Title: Ahy_A05g022678 (Aldo/keto reductase(predicted)), Arachis hypogaea

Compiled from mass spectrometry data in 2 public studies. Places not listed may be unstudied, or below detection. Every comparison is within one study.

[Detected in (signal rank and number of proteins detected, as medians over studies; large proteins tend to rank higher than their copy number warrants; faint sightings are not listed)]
- gynophore — rank 360 of 5700 (1 study)
- seed — rank 1600 of 3100 (1 study)

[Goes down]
- underground pegs (5 days in soil) vs aerial pegs, in gynophores (pegs) of field-grown peanut cultivar Huayu 25: 1.6-fold (n=3)